## TGM4 – Protein-glutamine gamma-glutamyltransferase 4 in Homo sapiens

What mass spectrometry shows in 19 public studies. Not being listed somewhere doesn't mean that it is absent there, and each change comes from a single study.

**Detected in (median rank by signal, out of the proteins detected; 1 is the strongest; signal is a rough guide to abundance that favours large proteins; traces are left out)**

* seminal plasma	rank 22 of 460 (2 studies, 15 to 30)
* semen	rank 48 of 1300 (2 studies, 36 to 60)
* sperm	rank 140 of 2400 (8 studies, middle half 68 to 640)
* prostate	rank 160 of 2500 (3 studies, 15 to 230)
* seminal vesicle	rank 280 of 1800 (1 study)
* uterine fluid	rank 930 of 2400 (1 study)
* BeWo b30 cells	rank 1900 of 4000 (1 study)
* midbrain organoids	rank 1600 of 2500 (1 study)
* lung	rank 3600 of 5600 (2 studies, 1200 to 6100)

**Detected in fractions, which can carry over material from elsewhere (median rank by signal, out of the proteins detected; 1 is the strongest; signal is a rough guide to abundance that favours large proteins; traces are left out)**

* seminal plasma, extracellular vesicles	rank 34 of 2200 (1 study)

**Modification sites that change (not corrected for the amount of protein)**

* K522 acetylation (P49221): HDAC3 knockout with catalytically inactive HDAC3 vs wild type — human HAP1 cells — 1.7x lower (n=3)